# CCDC166 (Coiled-coil domain-containing protein 166) in Homo sapiens

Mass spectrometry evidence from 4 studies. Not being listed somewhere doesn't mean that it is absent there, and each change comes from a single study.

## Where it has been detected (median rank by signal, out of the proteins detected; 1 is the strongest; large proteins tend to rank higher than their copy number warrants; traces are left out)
- sperm; rank 2600 of 6800 (2 studies, 2300 to 2800)

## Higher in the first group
- human HEK293 cells | BI03058451 (1 µM, 24 h) vs DMSO | 1.3x (n=3)
- human HEK293 cells | cycloheximide (100 µg/ml, 24 h) vs DMSO | 1.4x (n=3)

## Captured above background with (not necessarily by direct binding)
- anti-ITM2B immunoprecipitates from post-mortem human retina | mouse anti-ITM2B pull-down vs mouse IgG control | 14x (n=3, technical repeats)